Haloferax volcanii HVO_0889 FAD-dependent oxidoreductase

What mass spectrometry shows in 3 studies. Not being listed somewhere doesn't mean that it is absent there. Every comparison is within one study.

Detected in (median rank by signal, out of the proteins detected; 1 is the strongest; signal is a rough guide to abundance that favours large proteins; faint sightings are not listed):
- cultured cells	no. 300 of 2100 (2 studies, 280 to 320)

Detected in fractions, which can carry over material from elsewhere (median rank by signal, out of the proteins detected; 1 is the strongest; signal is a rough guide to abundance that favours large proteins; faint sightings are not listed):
- cultured cells, soluble fraction	no. 260 of 2200 (1 study)
- cultured cells, membranes	no. 500 of 2200 (1 study)